**Carhsp1 Calcium-regulated heat stable protein 1, Rattus norvegicus [Q9WU49]**

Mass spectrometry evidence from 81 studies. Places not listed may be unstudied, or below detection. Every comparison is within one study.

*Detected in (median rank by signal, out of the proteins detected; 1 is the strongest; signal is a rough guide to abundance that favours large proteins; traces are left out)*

• cultured neuronal cells	rank 290 of 6300 (1 study)
• spleen	rank 260 of 2600 (1 study)
• submandibular gland	rank 360 of 4700 (1 study)
• PC12 cells	rank 340 of 3600 (3 studies, 140 to 2300)
• blood	rank 230 of 1400 (1 study)
• testis	rank 430 of 3000 (4 studies, 170 to 540)
• glomerulus	rank 760 of 6200 (1 study)
• primary hepatocytes	rank 460 of 2200 (1 study)
• liver	rank 570 of 3000 (12 studies, middle half 390 to 770)
• kidney tubules	rank 880 of 5900 (1 study)
• cerebellar white matter	rank 830 of 4900 (1 study)
• lung	rank 850 of 5100 (3 studies, 490 to 1400)
• cardiomyocytes	rank 720 of 3500 (4 studies, 250 to 1600)
• cardiac fibroblasts	rank 680 of 2800 (1 study)
• spinal cord	rank 1100 of 5500 (4 studies, 840 to 1500)
• INS-1 cells	rank 1100 of 5000 (1 study)
• heart left ventricle	rank 920 of 3400 (3 studies, 810 to 2000)
• astrocytes	rank 770 of 2200 (2 studies, 310 to 1200)
• kidney	rank 1100 of 4000 (6 studies, 560 to 1500)
• right ventricle	rank 1200 of 5300 (1 study)
• cortical neurons	rank 1200 of 4700 (1 study)
• atrial cardiomyocytes	rank 1100 of 4400 (1 study)
• prostate	rank 1100 of 3900 (1 study)
• left ventricle	rank 1300 of 5400 (1 study)
• Sertoli cells	rank 1200 of 4400 (1 study)
• primitive heart tube	rank 1600 of 7100 (1 study)
• bone marrow mesenchymal stromal cells	rank 1600 of 7300 (1 study)
• frontal cortex	rank 1300 of 4800 (1 study)
• spermatids	rank 1300 of 4200 (1 study)
• right atrium	rank 1500 of 5700 (1 study)
• INS-1E cells	rank 1600 of 6300 (2 studies, 1100 to 2100)
• C6 cells	rank 760 of 1300 (1 study)
• thymus	rank 1300 of 3800 (1 study)
• heart	rank 1200 of 3100 (12 studies, middle half 870 to 1400)
• heart primordium	rank 1800 of 7200 (1 study)
• left atrium	rank 1700 of 5600 (1 study)
• ovary	rank 1200 of 2400 (1 study)
• brain	rank 1300 of 3200 (6 studies, 490 to 2000)
• urine	rank 1100 of 1900 (1 study)
• trigeminal ganglion	rank 1800 of 4800 (1 study)
• hippocampus	rank 1900 of 4800 (6 studies, 1000 to 3600)
• INS-1 832/13 cells	rank 1500 of 3200 (1 study)
• spermatocytes	rank 1800 of 4300 (1 study)
• oligodendrocyte precursor cells	rank 1600 of 3400 (1 study)
• colon	rank 1300 of 1800 (1 study)
• cerebral cortex	rank 1900 of 3900 (1 study)
• cerebellum molecular layer	rank 2200 of 5100 (1 study)
• skeletal muscle	rank 2100 of 3400 (1 study)
• R28 cells	rank 2500 of 4200 (1 study)
• medial amygdala	rank 2700 of 4500 (1 study)
• neurointermediate lobe of pituitary	rank 4300 of 7400 (2 studies, 3800 to 4900)

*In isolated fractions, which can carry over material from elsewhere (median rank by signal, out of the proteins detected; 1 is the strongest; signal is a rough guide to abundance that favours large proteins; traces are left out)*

• INS-1E cells, cytoplasm	rank 610 of 6800 (1 study)
• cultured neuronal cells, culture medium	rank 480 of 2900 (1 study)
• liver, microsomes	rank 1300 of 5400 (1 study)

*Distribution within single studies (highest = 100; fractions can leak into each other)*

• right ventricle 100, left ventricle 84, right atrium 61, left atrium 46
• liver 100, spleen 89, testis 61, heart 46, down to skeletal muscle 8
• testis 100, lung 57, kidney 34, skeletal muscle 14
• liver 100, testis 87, kidney 38, brain 33
• fractions of INS-1E cells: cytoplasm 100, whole 19, nucleus 1, membranes 1

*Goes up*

• NHE6 knockout vs wild type — hippocampus of young (1.5-month-old) male rats — 1.7-fold (n=7)
• 3 days of differentiation vs undifferentiated myoblasts — membrane-enriched fraction of rat L6 myoblast cell line differentiated into myotubes — 1.6-fold (n=3)
• 7-day myotubes vs undifferentiated myoblasts — membrane-enriched fraction of rat L6 myoblast cell line differentiated into myotubes — 2.2-fold (n=3)

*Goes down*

• bile acid diet (1% w/w, 10 days) vs control diet — colonic epithelial cells isolated from male Wistar Munich rats — 1.5-fold (n=5)

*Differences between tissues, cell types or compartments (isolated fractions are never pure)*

• brain vs liver — Rattus norvegicus — 2.9-fold lower (n=3)
• C6 glioma cells vs astrocytes — Rattus norvegicus — 2.5-fold lower (n=11)
• cytoplasm vs total lysate — Rattus norvegicus INS-1E cells — 4.1-fold higher (n=3)
• membrane fraction vs total lysate — Rattus norvegicus INS-1E cells — 33-fold lower (n=3)
• nucleus vs total lysate — Rattus norvegicus INS-1E cells — 22-fold lower (n=3)
• kidney vs liver — Rattus norvegicus — 2.9-fold lower (n=3)
• left atrium vs left ventricle — heart tissue of rats — 1.8-fold lower (n=3)
• liver vs brain — Rattus norvegicus — 4.8-fold higher (n=8, technical repeats)
• lung vs kidney — Rattus norvegicus — 1.6-fold higher (n=4)
• right atrium vs right ventricle — heart tissue of rats — 1.6-fold lower (n=3)
• skeletal muscle vs heart — Rattus norvegicus — 4.9-fold lower (n=8, technical repeats)
• leg muscle vs kidney — Rattus norvegicus — 2.3-fold lower (n=4)
• testis vs kidney — Rattus norvegicus — 3-fold higher (n=4)

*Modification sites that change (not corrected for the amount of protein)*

• S30 phosphorylation (Q9WU49): cyclosporine A (3 weeks) vs saline vehicle — kidney of Wistar rats — 1.7-fold lower (n=4)
• S30 phosphorylation (Q9WU49): thapsigargin vs untreated — differentiated rat L6 myotubes — 2-fold lower (n=4)
• S30 phosphorylation (Q9WU49): hyperosmotic stress vs untreated — differentiated rat L6 myotubes — 2.3-fold lower (n=3)
• S32 phosphorylation (Q9WU49): thapsigargin vs untreated — differentiated rat L6 myotubes — 2-fold lower (n=4)
• S32 phosphorylation (Q9WU49): hyperosmotic stress vs untreated — differentiated rat L6 myotubes — 2.3-fold lower (n=3)
• S41 phosphorylation (Q9WU49): cyclosporine A (3 days) vs saline vehicle — kidney of Wistar rats — 1.4-fold higher (n=4)
• S41 phosphorylation (Q9WU49): hyperosmotic stress vs untreated — differentiated rat L6 myotubes — 3.1-fold lower (n=3)
• S58 phosphorylation (Q9WU49): DNP vs untreated — differentiated rat L6 myotubes — 2.5-fold higher (n=4)
• S58 phosphorylation (Q9WU49): aripiprazole vs untreated — differentiated rat L6 myotubes — 2.8-fold higher (n=4)
• T50 phosphorylation (Q9WU49): berberine vs untreated — differentiated rat L6 myotubes — 2.8-fold higher (n=4)
• T50 phosphorylation (Q9WU49): DNP vs untreated — differentiated rat L6 myotubes — 11-fold higher (n=4)
• T50 phosphorylation (Q9WU49): aripiprazole vs untreated — differentiated rat L6 myotubes — 4.2-fold higher (n=4)
• T50 phosphorylation (Q9WU49): AICAR and A-769662 vs untreated — differentiated rat L6 myotubes — 4.2-fold higher (n=3)
• T50 phosphorylation (Q9WU49): thapsigargin vs untreated — differentiated rat L6 myotubes — 5.1-fold higher (n=4)